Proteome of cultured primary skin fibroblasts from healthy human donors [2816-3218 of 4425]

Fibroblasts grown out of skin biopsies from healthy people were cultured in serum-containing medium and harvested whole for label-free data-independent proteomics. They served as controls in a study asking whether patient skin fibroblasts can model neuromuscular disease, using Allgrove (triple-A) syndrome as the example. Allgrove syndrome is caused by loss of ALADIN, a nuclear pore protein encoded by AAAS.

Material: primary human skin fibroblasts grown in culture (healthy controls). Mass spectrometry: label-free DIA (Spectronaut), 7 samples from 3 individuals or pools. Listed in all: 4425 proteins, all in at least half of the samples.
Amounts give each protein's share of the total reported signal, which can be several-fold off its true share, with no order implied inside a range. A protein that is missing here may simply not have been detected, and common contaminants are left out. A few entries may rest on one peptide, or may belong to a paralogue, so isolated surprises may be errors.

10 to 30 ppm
AACS (Acetoacetyl-CoA synthetase) [Q86V21]
ABRACL (Costars family protein ABRACL) [Q9P1F3]
ABRAXAS2 (BRISC complex subunit Abraxas 2) [Q15018]
ACACA (Acetyl-CoA carboxylase 1) [Q13085]
ACOX1 (Peroxisomal acyl-coenzyme A oxidase 1) [Q15067]
ADA (Adenosine deaminase) [P00813]
ADGRE5 (Adhesion G protein-coupled receptor E5) [P48960]
ADIRF (Adipogenesis regulatory factor) [Q15847]
AFG2A (ATPase family gene 2 protein homolog A) [Q8NB90]
AGO1 (Protein argonaute-1) [Q9UL18]
AGO2 (Protein argonaute-2) [Q9UKV8]
AK5 (Adenylate kinase isoenzyme 5) [Q9Y6K8]
AKT2 (RAC-beta serine/threonine-protein kinase) [P31751]
AMPH (Amphiphysin) [P49418]
ANKZF1 (tRNA endonuclease ANKZF1) [Q9H8Y5]
APLP2 (Amyloid beta precursor like protein 2) [Q06481]
AQR (RNA helicase aquarius) [O60306]
ARFGAP2 (ADP-ribosylation factor GTPase-activating protein 2) [Q8N6H7]
ARHGEF12 (Rho guanine nucleotide exchange factor 12) [Q9NZN5]
ARID1A (AT-rich interactive domain-containing protein 1A) [O14497]
ARL6IP4 (ADP-ribosylation factor-like protein 6-interacting protein 4) [Q66PJ3]
ARMC10 (Armadillo repeat-containing protein 10) [Q8N2F6]
ARMC8 (Armadillo repeat-containing protein 8) [Q8IUR7]
ARMH3 (Armadillo-like helical domain-containing protein 3) [Q5T2E6]
ARPIN (Arpin) [Q7Z6K5]
ASCC3 (Activating signal cointegrator 1 complex subunit 3) [Q8N3C0]
ATP11C (Phospholipid-transporting ATPase IG) [Q8NB49]
ATP6AP2 (Renin receptor) [O75787]
ATP6V1C1 (V-type proton ATPase subunit C 1) [P21283]
ATP6V1H (V-type proton ATPase subunit H) [Q9UI12]
ATXN3 (Ataxin-3) [P54252]
BABAM2 (BRISC and BRCA1-A complex member 2) [Q9NXR7]
BCCIP (BRCA2 and CDKN1A-interacting protein) [Q9P287]
BCL10 (B-cell lymphoma/leukemia 10) [O95999]
BID (BH3-interacting domain death agonist) [P55957]
BORCS5 (BLOC-1-related complex subunit 5) [Q969J3]
BRIX1 (Ribosome biogenesis protein BRX1 homolog) [Q8TDN6]
BUD23 (18S rRNA (guanine-N(7))-methyltransferase) [O43709]
CACNA2D1 (Voltage-dependent calcium channel subunit alpha-2/delta-1) [P54289]
CALHM5 (Calcium homeostasis modulator protein 5) [Q8N5C1]
CAPS (Calcyphosin) [Q13938]
CBX1 (Chromobox protein homolog 1) [P83916]
CC2D1A (Coiled-coil and C2 domain-containing protein 1A) [Q6P1N0]
CCDC93 (Coiled-coil domain-containing protein 93) [Q567U6]
CDC26 (Anaphase-promoting complex subunit CDC26) [Q8NHZ8]
CDK11B (Cyclin-dependent kinase 11B) [P21127]
CDK4 (Cyclin-dependent kinase 4) [P11802]
CDK5 (Cyclin-dependent kinase 5) [Q00535]
CEP131 (Centrosomal protein of 131 kDa) [Q9UPN4]
CFDP1 (Craniofacial development protein 1) [Q9UEE9]
CHD4 (Chromodomain-helicase-DNA-binding protein 4) [Q14839]
CHST14 (Carbohydrate sulfotransferase 14) [Q8NCH0]
CIAO2B (Cytosolic iron-sulfur assembly component 2B) [Q9Y3D0]
CLN5 (Bis(monoacylglycero)phosphate synthase CLN5) [O75503]
CMBL (Carboxymethylenebutenolidase homolog) [Q96DG6]
CMTR1 (Cap-specific mRNA (nucleoside-2'-O-)-methyltransferase 1) [Q8N1G2]
CNOT1 (CCR4-NOT transcription complex subunit 1) [A5YKK6]
CNOT9 (CCR4-NOT transcription complex subunit 9) [Q92600]
CNPY3 (Protein canopy homolog 3) [Q9BT09]
COG1 (Conserved oligomeric Golgi complex subunit 1) [Q8WTW3]
COG5 (Conserved oligomeric Golgi complex subunit 5) [Q9UP83]
COG7 (Conserved oligomeric Golgi complex subunit 7) [P83436]
COL14A1 (Collagen alpha-1(XIV) chain) [Q05707]
COMMD10 (COMM domain-containing protein 10) [Q9Y6G5]
COMMD5 (COMM domain-containing protein 5) [Q9GZQ3]
COMP (Cartilage oligomeric matrix protein) [P49747]
CPSF2 (Cleavage and polyadenylation specificity factor subunit 2) [Q9P2I0]
CRAT (Carnitine O-acetyltransferase) [P43155]
CRELD2 (Protein disulfide isomerase CRELD2) [Q6UXH1]
CRIM1 (Cysteine-rich motor neuron 1 protein) [Q9NZV1]
CRLF3 (Cytokine receptor-like factor 3) [Q8IUI8]
CRNKL1 (Crooked neck-like protein 1) [Q9BZJ0]
CTIF (CBP80/20-dependent translation initiation factor) [O43310]
CUL4A (Cullin-4A) [Q13619]
CWC27 (Spliceosome-associated protein CWC27 homolog) [Q6UX04]
DARS2 (Aspartate--tRNA ligase, mitochondrial) [Q6PI48]
DCAF7 (DDB1- and CUL4-associated factor 7) [P61962]
DCTN5 (Dynactin subunit 5) [Q9BTE1]
DCUN1D1 (DCN1-like protein 1) [Q96GG9]
DDX24 (ATP-dependent RNA helicase DDX24) [Q9GZR7]
DDX47 (Probable ATP-dependent RNA helicase DDX47) [Q9H0S4]
DERA (Deoxyribose-phosphate aldolase) [Q9Y315]
DHRSX (Polyprenol dehydrogenase) [Q8N5I4]
DHX30 (ATP-dependent RNA helicase DHX30) [Q7L2E3]
DIMT1 (Dimethyladenosine transferase) [Q9UNQ2]
DNAJC9 (DnaJ homolog subfamily C member 9) [Q8WXX5]
DNLZ (DNL-type zinc finger protein) [Q5SXM8]
DNPH1 (5-hydroxymethyl-dUMP N-hydrolase) [O43598]
DOCK5 (Dedicator of cytokinesis protein 5) [Q9H7D0]
DOK1 (Docking protein 1) [Q99704]
DPY19L1 (Protein C-mannosyl-transferase DPY19L1) [Q2PZI1]
DSG3 (Desmoglein-3) [P32926]
EDEM3 (ER degradation-enhancing alpha-mannosidase-like protein 3) [Q9BZQ6]
EFR3A (Protein EFR3 homolog A) [Q14156]
EHBP1 (EH domain-binding protein 1) [Q8NDI1]
EHHADH (Peroxisomal bifunctional enzyme) [Q08426]
EIF2B2 (Translation initiation factor eIF2B subunit beta) [P49770]
EIF4EBP1 (Eukaryotic translation initiation factor 4E-binding protein 1) [Q13541]
ELAC2 (Zinc phosphodiesterase ELAC protein 2) [Q9BQ52]
EML1 (Echinoderm microtubule-associated protein-like 1) [O00423]
EML4 (Echinoderm microtubule-associated protein-like 4) [Q9HC35]
EPHA2 (Ephrin type-A receptor 2) [P29317]
ETFDH (Electron transfer flavoprotein-ubiquinone oxidoreductase, mitochondrial) [Q16134]
EXOSC2 (Exosome complex component RRP4) [Q13868]
FADS2 (Acyl-CoA 6-desaturase) [O95864]
FAF1 (FAS-associated factor 1) [Q9UNN5]
FAM177A1 (Protein FAM177A1) [Q8N128]
FAR1 (Fatty acyl-CoA reductase 1) [Q8WVX9]
FAS (Tumor necrosis factor receptor superfamily member 6) [P25445]
FBLIM1 (Filamin-binding LIM protein 1) [Q8WUP2]
FBXL20 (F-box/LRR-repeat protein 20) [Q96IG2]
FBXO7 (F-box only protein 7) [Q9Y3I1]
FCGRT (IgG receptor FcRn large subunit p51) [P55899]
FHIP2A (FHF complex subunit HOOK interacting protein 2A) [Q5W0V3]
FMN2 (Formin-2) [Q9NZ56]
FNDC3A (Fibronectin type-III domain-containing protein 3A) [Q9Y2H6]
FOCAD (Focadhesin) [Q5VW36]
FRMD6 (FERM domain-containing protein 6) [Q96NE9]
FTSJ1 (tRNA (cytidine(32)/guanosine(34)-2'-O)-methyltransferase) [Q9UET6]
FUT11 (GDP-fucose protein O-fucosyltransferase 4) [Q495W5]
FUT8 (Alpha-(1,6)-fucosyltransferase) [Q9BYC5]
GEMIN5 (Gem-associated protein 5) [Q8TEQ6]
GGPS1 (Geranylgeranyl pyrophosphate synthase) [O95749]
GIGYF2 (GRB10-interacting GYF protein 2) [Q6Y7W6]
GLRX5 (Glutaredoxin-related protein 5, mitochondrial) [Q86SX6]
GOLGA4 (Golgin subfamily A member 4) [Q13439]
GOLPH3 (Golgi phosphoprotein 3) [Q9H4A6]
GSK3B (Glycogen synthase kinase-3 beta) [P49841]
GUSB (Beta-glucuronidase) [P08236]
GYS1 (Glycogen [starch] synthase, muscle) [P13807]
HACL1 (2-hydroxyacyl-CoA lyase 1) [Q9UJ83]
HBS1L (HBS1-like protein) [Q9Y450]
HEATR1 (HEAT repeat-containing protein 1) [Q9H583]
HEXIM1 (Protein HEXIM1) [O94992]
HLA-A (HLA class I histocompatibility antigen, A alpha chain) [P04439]
HMGCS1 (Hydroxymethylglutaryl-CoA synthase, cytoplasmic) [Q01581]
HMGN2 (Non-histone chromosomal protein HMG-17) [P05204]
HPCAL1 (Hippocalcin-like protein 1) [P37235]
HS1BP3 (HCLS1-binding protein 3) [Q53T59]
HSPA12A (Heat shock 70 kDa protein 12A) [O43301]
HTT (Huntingtin) [P42858]
IFI35 (Interferon-induced 35 kDa protein) [P80217]
IFIT5 (Interferon-induced protein with tetratricopeptide repeats 5) [Q13325]
IFT25 (Intraflagellar transport protein 25 homolog) [Q9Y547]
IGFBP7 (Insulin-like growth factor-binding protein 7) [Q16270]
IK (Protein Red) [Q13123]
IKBKG (NF-kappa-B essential modulator) [Q9Y6K9]
ILKAP (Integrin-linked kinase-associated serine/threonine phosphatase 2C) [Q9H0C8]
IMPDH1 (Inosine-5'-monophosphate dehydrogenase 1) [P20839]
INPP5K (Inositol polyphosphate 5-phosphatase K) [Q9BT40]
IPO8 (Importin-8) [O15397]
IQGAP3 (Ras GTPase-activating-like protein IQGAP3) [Q86VI3]
ISG15 (Ubiquitin-like protein ISG15) [P05161]
ITCH (E3 ubiquitin-protein ligase Itchy homolog) [Q96J02]
IWS1 (Protein IWS1 homolog) [Q96ST2]
JAK1 (Tyrosine-protein kinase JAK1) [P23458]
KDM1A (Lysine-specific histone demethylase 1A) [O60341]
KIF2A (Kinesin-like protein KIF2A) [O00139]
KRR1 (KRR1 small subunit processome component homolog) [Q13601]
L3HYPDH (Trans-3-hydroxy-L-proline dehydratase) [Q96EM0]
LAMTOR5 (Ragulator complex protein LAMTOR5) [O43504]
LARP4B (La-related protein 4B) [Q92615]
LARP7 (La-related protein 7) [Q4G0J3]
LDAH (Lipid droplet-associated hydrolase) [Q9H6V9]
LLGL1 (Lethal(2) giant larvae protein homolog 1) [Q15334]
LLPH (Protein LLP homolog) [Q9BRT6]
LMF1 (Lipase maturation factor 1) [Q96S06]
LRRC40 (Leucine-rich repeat-containing protein 40) [Q9H9A6]
LUC7L3 (Luc7-like protein 3) [O95232]
MAIP1 (m-AAA protease-interacting protein 1, mitochondrial) [Q8WWC4]
MAN2B2 (Epididymis-specific alpha-mannosidase) [Q9Y2E5]
MAP2K3 (Dual specificity mitogen-activated protein kinase kinase 3) [P46734]
MAP3K20 (Mitogen-activated protein kinase kinase kinase 20) [Q9NYL2]
MAP4K5 (Mitogen-activated protein kinase kinase kinase kinase 5) [Q9Y4K4]
MCEE (Methylmalonyl-CoA epimerase, mitochondrial) [Q96PE7]
MCMBP (Mini-chromosome maintenance complex-binding protein) [Q9BTE3]
MECP2 (Methyl-CpG-binding protein 2) [P51608]
MEMO1 (Protein MEMO1) [Q9Y316]
METAP2 (Methionine aminopeptidase 2) [P50579]
METTL9 (Protein-L-histidine N-pros-methyltransferase) [Q9H1A3]
MFF (Mitochondrial fission factor) [Q9GZY8]
MICAL1 ([F-actin]-monooxygenase MICAL1) [Q8TDZ2]
MICAL2 ([F-actin]-monooxygenase MICAL2) [O94851]
MIEN1 (Migration and invasion enhancer 1) [Q9BRT3]
MINDY3 (Ubiquitin carboxyl-terminal hydrolase MINDY-3) [Q9H8M7]
MIPEP (Mitochondrial intermediate peptidase) [Q99797]
MIX23 (Protein MIX23) [Q4VC31]
MLF2 (Myeloid leukemia factor 2) [Q15773]
MMP2 (72 kDa type IV collagenase) [P08253]
MOSPD2 (Motile sperm domain-containing protein 2) [Q8NHP6]
MOV10 (Helicase MOV-10) [Q9HCE1]
MPG (DNA-3-methyladenine glycosylase) [P29372]
MRPL20 (Large ribosomal subunit protein bL20m) [Q9BYC9]
MRPL28 (Large ribosomal subunit protein bL28m) [Q13084]
MRPL3 (Large ribosomal subunit protein uL3m) [P09001]
MRPL32 (Large ribosomal subunit protein bL32m) [Q9BYC8]
MRPL40 (Large ribosomal subunit protein mL40) [Q9NQ50]
MRPL42 (Large ribosomal subunit protein mL42) [Q9Y6G3]
MRPL44 (Large ribosomal subunit protein mL44) [Q9H9J2]
MRPL46 (Large ribosomal subunit protein mL46) [Q9H2W6]
MRPL55 (Large ribosomal subunit protein mL55) [Q7Z7F7]
MRPL58 (Large ribosomal subunit protein mL62) [Q14197]
MRPL9 (Large ribosomal subunit protein bL9m) [Q9BYD2]
MRPS21 (Small ribosomal subunit protein bS21m) [P82921]
MRPS30 (Large ribosomal subunit protein mL65) [Q9NP92]
MRPS5 (Small ribosomal subunit protein uS5m) [P82675]
MRPS9 (Small ribosomal subunit protein uS9m) [P82933]
MRRF (Ribosome-recycling factor, mitochondrial) [Q96E11]
MSRB2 (Methionine-R-sulfoxide reductase B2, mitochondrial) [Q9Y3D2]
MT-ND1 (NADH-ubiquinone oxidoreductase chain 1) [P03886]
MYD88 (Myeloid differentiation primary response protein MyD88) [Q99836]
MYO9B (Unconventional myosin-IXb) [Q13459]
NAA20 (N-alpha-acetyltransferase 20) [P61599]
NADK2 (NAD kinase 2, mitochondrial) [Q4G0N4]
NAXE (NAD(P)H-hydrate epimerase) [Q8NCW5]
NCALD (Neurocalcin-delta) [P61601]
NDUFA8 (NADH dehydrogenase [ubiquinone] 1 alpha subcomplex subunit 8) [P51970]
NELFB (Negative elongation factor B) [Q8WX92]
NF2 (Merlin) [P35240]
NFASC (Neurofascin) [O94856]
NFIX (Nuclear factor 1 X-type) [Q14938]
NFKB1 (Nuclear factor NF-kappa-B p105 subunit) [P19838]
NOLC1 (Nucleolar and coiled-body phosphoprotein 1) [Q14978]
NOP9 (Nucleolar protein 9) [Q86U38]
NOSIP (Nitric oxide synthase-interacting protein) [Q9Y314]
NRF1 (Nuclear respiratory factor 1) [Q16656]
NUBP2 (Cytosolic Fe-S cluster assembly factor NUBP2) [Q9Y5Y2]
NUDCD3 (NudC domain-containing protein 3) [Q8IVD9]
NUDT1 (Oxidized purine nucleoside triphosphate hydrolase) [P36639]
NUDT16 (U8 snoRNA-decapping enzyme) [Q96DE0]
NUDT9 (ADP-ribose pyrophosphatase, mitochondrial) [Q9BW91]
NUP133 (Nuclear pore complex protein Nup133) [Q8WUM0]
NUP153 (Nuclear pore complex protein Nup153) [P49790]
NUP50 (Nuclear pore complex protein Nup50) [Q9UKX7]
NUP62 (Nuclear pore glycoprotein p62) [P37198]
NXF1 (Nuclear RNA export factor 1) [Q9UBU9]
OCRL (Inositol polyphosphate 5-phosphatase OCRL) [Q01968]
OGFR (Opioid growth factor receptor) [Q9NZT2]
OPLAH (5-oxoprolinase) [O14841]
OTUD4 (OTU domain-containing protein 4) [Q01804]
OXTR (Oxytocin receptor) [P30559]
PAAF1 (Proteasomal ATPase-associated factor 1) [Q9BRP4]
PAF1 (RNA polymerase II-associated factor 1 homolog) [Q8N7H5]
PARN (Poly(A)-specific ribonuclease PARN) [O95453]
PARP4 (Protein mono-ADP-ribosyltransferase PARP4) [Q9UKK3]
PC (Pyruvate carboxylase, mitochondrial) [P11498]
PCBD1 (Pterin-4-alpha-carbinolamine dehydratase) [P61457]
PCID2 (PCI domain-containing protein 2) [Q5JVF3]
PDCD11 (Protein RRP5 homolog) [Q14690]
PDHX (Pyruvate dehydrogenase protein X component, mitochondrial) [O00330]
PES1 (Pescadillo homolog) [O00541]
PFDN5 (Prefoldin subunit 5) [Q99471]
PFN3 (Profilin-3) [P60673]
PHPT1 (14 kDa phosphohistidine phosphatase) [Q9NRX4]
PI4K2A (Phosphatidylinositol 4-kinase type 2-alpha) [Q9BTU6]
PIP4P2 (Type 2 phosphatidylinositol 4,5-bisphosphate 4-phosphatase) [Q8N4L2]
PIP5K1C (Phosphatidylinositol 4-phosphate 5-kinase type-1 gamma) [O60331]
PLEKHO2 (Pleckstrin homology domain-containing family O member 2) [Q8TD55]
PLRG1 (Pleiotropic regulator 1) [O43660]
POGLUT2 (Protein O-glucosyltransferase 2) [Q6UW63]
PPIL1 (Peptidyl-prolyl cis-trans isomerase-like 1) [Q9Y3C6]
PPIL2 (RING-type E3 ubiquitin-protein ligase PPIL2) [Q13356]
PPIP5K2 (Inositol hexakisphosphate and diphosphoinositol-pentakisphosphate kinase 2) [O43314]
PPME1 (Protein phosphatase methylesterase 1) [Q9Y570]
PPP1R13L (RelA-associated inhibitor) [Q8WUF5]
PPP1R9B (Neurabin-2) [Q96SB3]
PPP2R5C (Serine/threonine-protein phosphatase 2A 56 kDa regulatory subunit gamma isoform) [Q13362]
PPP3CB (Serine/threonine-protein phosphatase 2B catalytic subunit beta isoform) [P16298]
PPP6R3 (Serine/threonine-protein phosphatase 6 regulatory subunit 3) [Q5H9R7]
PPWD1 (Peptidylprolyl isomerase domain and WD repeat-containing protein 1) [Q96BP3]
PRKCA (Protein kinase C alpha type) [P17252]
PRPSAP2 (Phosphoribosyl pyrophosphate synthase-associated protein 2) [O60256]
PSMB9 (Proteasome subunit beta type-9) [P28065]
PTER (N-acetyltaurine hydrolase) [Q96BW5]
PTGES2 (Prostaglandin E synthase 2) [Q9H7Z7]
PTMA (Prothymosin alpha) [P06454]
PTP4A2 (Protein tyrosine phosphatase type IVA 2) [Q12974]
PTPN12 (Tyrosine-protein phosphatase non-receptor type 12) [Q05209]
PTPN13 (Tyrosine-protein phosphatase non-receptor type 13) [Q12923]
PTPRG (Receptor-type tyrosine-protein phosphatase gamma) [P23470]
PTPRS (Receptor-type tyrosine-protein phosphatase S) [Q13332]
PUM3 (Pumilio homolog 3) [Q15397]
PUS7 (Pseudouridylate synthase 7 homolog) [Q96PZ0]
PYM1 (Partner of Y14 and mago) [Q9BRP8]
QTRT1 (Queuine tRNA-ribosyltransferase catalytic subunit 1) [Q9BXR0]
RAB8B (Ras-related protein Rab-8B) [Q92930]
RABEP2 (Rab GTPase-binding effector protein 2) [Q9H5N1]
RABGAP1 (Rab GTPase-activating protein 1) [Q9Y3P9]
RABGGTA (Geranylgeranyl transferase type-2 subunit alpha) [Q92696]
RABGGTB (Geranylgeranyl transferase type-2 subunit beta) [P53611]
RAD21 (Double-strand-break repair protein rad21 homolog) [O60216]
RASA1 (Ras GTPase-activating protein 1) [P20936]
RBBP9 (Serine hydrolase RBBP9) [O75884]
RBCK1 (RanBP-type and C3HC4-type zinc finger-containing protein 1) [Q9BYM8]
RBFOX2 (RNA binding protein fox-1 homolog 2) [O43251]
RBM17 (Splicing factor 45) [Q96I25]
RBM25 (RNA-binding protein 25) [P49756]
RCL1 (RNA 3'-terminal phosphate cyclase-like protein) [Q9Y2P8]
RFC4 (Replication factor C subunit 4) [P35249]
RGS10 (Regulator of G-protein signaling 10) [O43665]
RMND1 (Required for meiotic nuclear division protein 1 homolog) [Q9NWS8]
RNF114 (E3 ubiquitin-protein ligase RNF114) [Q9Y508]
RNF126 (E3 ubiquitin-protein ligase RNF126) [Q9BV68]
RNF213 (E3 ubiquitin-protein ligase RNF213) [Q63HN8]
RNMT (mRNA cap guanine-N(7) methyltransferase) [O43148]
RRP7A (Ribosomal RNA-processing protein 7 homolog A) [Q9Y3A4]
SAFB2 (Scaffold attachment factor B2) [Q14151]
SAP30BP (SAP30-binding protein) [Q9UHR5]
SCYL2 (SCY1-like protein 2) [Q6P3W7]
SDC4 (Syndecan-4) [P31431]
SEC24B (Protein transport protein Sec24B) [O95487]
SELENBP1 (Methanethiol oxidase) [Q13228]
SERINC1 (Serine incorporator 1) [Q9NRX5]
SH3D19 (SH3 domain-containing protein 19) [Q5HYK7]
SHC1 (SHC-transforming protein 1) [P29353]
SKIC2 (Superkiller complex protein 2) [Q15477]
SLC33A1 (Acetyl-coenzyme A transporter 1) [O00400]
SLC35E1 (Solute carrier family 35 member E1) [Q96K37]
SLC39A10 (Zinc transporter ZIP10) [Q9ULF5]
SMAD3 (Mothers against decapentaplegic homolog 3) [P84022]
SMAP (Small acidic protein) [O00193]
SMARCA1 (SWI/SNF-related matrix-associated actin-dependent regulator of chromatin subfamily A member 1) [P28370]
SMARCA5 (SWI/SNF-related matrix-associated actin-dependent regulator of chromatin subfamily A member 5) [O60264]
SMARCE1 (SWI/SNF-related matrix-associated actin-dependent regulator of chromatin subfamily E member 1) [Q969G3]
SMCHD1 (Structural maintenance of chromosomes flexible hinge domain-containing protein 1) [A6NHR9]
SMN1 (Survival motor neuron protein) [Q16637]
SNF8 (Vacuolar-sorting protein SNF8) [Q96H20]
SNW1 (SNW domain-containing protein 1) [Q13573]
SNX33 (Sorting nexin-33) [Q8WV41]
SNX4 (Sorting nexin-4) [O95219]
SORD (Sorbitol dehydrogenase) [Q00796]
SPART (Spartin) [Q8N0X7]
SPIN1 (Spindlin-1) [Q9Y657]
SRGAP1 (SLIT-ROBO Rho GTPase-activating protein 1) [Q7Z6B7]
SRP19 (Signal recognition particle 19 kDa protein) [P09132]
SRPK2 (SRSF protein kinase 2) [P78362]
SRRM1 (Serine/arginine repetitive matrix protein 1) [Q8IYB3]
STAM (Signal transducing adapter molecule 1) [Q92783]
STRN4 (Striatin-4) [Q9NRL3]
STX16 (Syntaxin-16) [O14662]
STX18 (Syntaxin-18) [Q9P2W9]
STX8 (Syntaxin-8) [Q9UNK0]
SUN1 (SUN domain-containing protein 1) [O94901]
SUPT6H (Transcription elongation factor SPT6) [Q7KZ85]
SUPV3L1 (ATP-dependent RNA helicase SUPV3L1, mitochondrial) [Q8IYB8]
SURF6 (Surfeit locus protein 6) [O75683]
SYNM (Synemin) [O15061]
TATDN1 (Deoxyribonuclease TATDN1) [Q6P1N9]
TBC1D13 (TBC1 domain family member 13) [Q9NVG8]
TBC1D17 (TBC1 domain family member 17) [Q9HA65]
TBC1D23 (TBC1 domain family member 23) [Q9NUY8]
TBL1XR1 (F-box-like/WD repeat-containing protein TBL1XR1) [Q9BZK7]
TCAF1 (TRPM8 channel-associated factor 1) [Q9Y4C2]
TERF2IP (Telomeric repeat-binding factor 2-interacting protein 1) [Q9NYB0]
THOC1 (THO complex subunit 1) [Q96FV9]
THOC6 (THO complex subunit 6) [Q86W42]
THUMPD3 (tRNA (guanine(6)-N(2))-methyltransferase THUMP3) [Q9BV44]
TIMM9 (Mitochondrial import inner membrane translocase subunit Tim9) [Q9Y5J7]
TIMP2 (Metalloproteinase inhibitor 2) [P16035]
TMEM115 (Transmembrane protein 115) [Q12893]
TMEM30A (Cell cycle control protein 50A) [Q9NV96]
TOM1L2 (TOM1-like protein 2) [Q6ZVM7]
TRIM22 (E3 ubiquitin-protein ligase TRIM22) [Q8IYM9]
TRIM26 (Tripartite motif-containing protein 26) [Q12899]
TRIP10 (Cdc42-interacting protein 4) [Q15642]
TRNT1 (CCA tRNA nucleotidyltransferase 1, mitochondrial) [Q96Q11]
TRPM4 (Transient receptor potential cation channel subfamily M member 4) [Q8TD43]
TRRAP (Transformation/transcription domain-associated protein) [Q9Y4A5]
TSG101 (Tumor susceptibility gene 101 protein) [Q99816]
TSR1 (Pre-rRNA-processing protein TSR1 homolog) [Q2NL82]
TTC39C (Tetratricopeptide repeat protein 39C) [Q8N584]
TYMS (Thymidylate synthase) [P04818]
UBA5 (Ubiquitin-like modifier-activating enzyme 5) [Q9GZZ9]
UBE2L6 (Ubiquitin/ISG15-conjugating enzyme E2 L6) [O14933]
UBE4A (Ubiquitin conjugation factor E4 A) [Q14139]
UBQLN2 (Ubiquilin-2) [Q9UHD9]
UBXN7 (UBX domain-containing protein 7) [O94888]
UGGT2 (UDP-glucose:glycoprotein glucosyltransferase 2) [Q9NYU1]
UQCC1 (Ubiquinol-cytochrome c reductase complex assembly factor 1) [Q9NVA1]
USE1 (Vesicle transport protein USE1) [Q9NZ43]
USP15 (Ubiquitin carboxyl-terminal hydrolase 15) [Q9Y4E8]
USP39 (Ubiquitin carboxyl-terminal hydrolase 39) [Q53GS9]
USP8 (Ubiquitin carboxyl-terminal hydrolase 8) [P40818]
UTP18 (U3 small nucleolar RNA-associated protein 18 homolog) [Q9Y5J1]
UTP4 (U3 small nucleolar RNA-associated protein 4 homolog) [Q969X6]
VAMP2 (Vesicle-associated membrane protein 2) [P63027]
VANGL1 (Vang-like protein 1) [Q8TAA9]
VPS26C (Vacuolar protein sorting-associated protein 26C) [O14972]
VPS37C (Vacuolar protein sorting-associated protein 37C) [A5D8V6]
VPS45 (Vacuolar protein sorting-associated protein 45) [Q9NRW7]
VPS52 (Vacuolar protein sorting-associated protein 52 homolog) [Q8N1B4]
VTI1A (Vesicle transport through interaction with t-SNAREs homolog 1A) [Q96AJ9]
WASHC3 (WASH complex subunit 3) [Q9Y3C0]
WBP11 (WW domain-binding protein 11) [Q9Y2W2]
WDR12 (Ribosome biogenesis protein WDR12) [Q9GZL7]
WDR36 (WD repeat-containing protein 36) [Q8NI36]
WDR44 (WD repeat-containing protein 44) [Q5JSH3]
WDR82 (WD repeat-containing protein 82) [Q6UXN9]
XPO7 (Exportin-7) [Q9UIA9]
YIPF6 (Protein YIPF6) [Q96EC8]
ZC3HAV1 (Zinc finger CCCH-type antiviral protein 1) [Q7Z2W4]
ZNF598 (E3 ubiquitin-protein ligase ZNF598) [Q86UK7]
ZW10 (Centromere/kinetochore protein zw10 homolog) [O43264]